TIF4A-2 Eukaryotic initiation factor 4A-2 in Arabidopsis thaliana

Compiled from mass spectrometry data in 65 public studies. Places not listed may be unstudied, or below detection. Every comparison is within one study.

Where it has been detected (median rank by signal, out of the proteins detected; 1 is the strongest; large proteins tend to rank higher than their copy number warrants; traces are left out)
• cell suspension culture	rank 40 of 4800 (1 study)
• mature pollen	rank 75 of 3700 (1 study)
• seedling (Arabidopsis thaliana with Actinacidiphila cocklensis)	rank 140 of 2400 (1 study)
• seedling (Arabidopsis thaliana with Actinacidiphila bryophytorum)	rank 150 of 2400 (1 study)
• leaf epidermis (Arabidopsis thaliana with Fusarium graminearum)	rank 280 of 3600 (1 study)
• dry seed	rank 280 of 2800 (1 study)
• shoot	rank 380 of 4400 (5 studies, 97 to 1100)
• leaf epidermis	rank 380 of 3700 (1 study)
• cultured cells	rank 530 of 4700 (2 studies, 140 to 910)
• root	rank 750 of 5700 (6 studies, 53 to 1100)
• seedling	rank 630 of 3800 (19 studies, middle half 140 to 950)
• rosette	rank 600 of 2500 (5 studies, 200 to 1600)
• embryo	rank 530 of 1900 (1 study)
• seed	rank 540 of 1400 (3 studies, 480 to 710)
• leaf	rank 860 of 2500 (13 studies, middle half 550 to 1200)
• whole plant	rank 1300 of 4600 (5 studies, 85 to 2800)

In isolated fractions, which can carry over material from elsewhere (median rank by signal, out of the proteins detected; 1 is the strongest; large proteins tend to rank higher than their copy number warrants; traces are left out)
• inflorescence, nuclei-enriched extract	rank 62 of 3200 (1 study)
• cell suspension culture, soluble fraction	rank 110 of 6000 (1 study)
• cultured cells, clathrin-coated vesicles	rank 99 of 3400 (1 study)
• leaf nuclei, nuclear extract	rank 95 of 1600 (1 study)
• chloroplasts	rank 280 of 2000 (2 studies, 81 to 480)
• seed, monosomes	rank 760 of 6300 (1 study)
• seed, polysomes	rank 760 of 5300 (1 study)

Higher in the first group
• whole seedlings of Arabidopsis thaliana Col-0 grown 3 days in the dark | 48 h white light vs 0 h (etiolated) | 1.7-fold (n=3)
• whole seedlings of Arabidopsis thaliana Col-0 grown 3 days in the dark | 72 h white light vs 0 h (etiolated) | 1.6-fold (n=3)
• whole seedlings of Arabidopsis thaliana Col-0 grown 3 days in the dark | 96 h white light vs 0 h (etiolated) | 1.8-fold (n=3)
• seedlings of Arabidopsis thaliana Col-0 | 150 mM NaCl for 2 days vs untreated, in Col-0 | 1.8-fold (n=3)

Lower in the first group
• seeds of Arabidopsis thaliana accession Cvi-0 | imbibed (48 h) vs after-ripened seeds, monosomal fraction | 1.6-fold (n=3)
• Arabidopsis thaliana Col-0 plants | carbon starvation vs control with carbon | 1.6-fold (n=4)

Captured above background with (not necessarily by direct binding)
• anti-GFP pull-downs from 3-week-old Arabidopsis thaliana plants | AtMC3-GFP pull-down vs wild-type (no GFP) pull-down, both well-watered | 10-fold (n=4)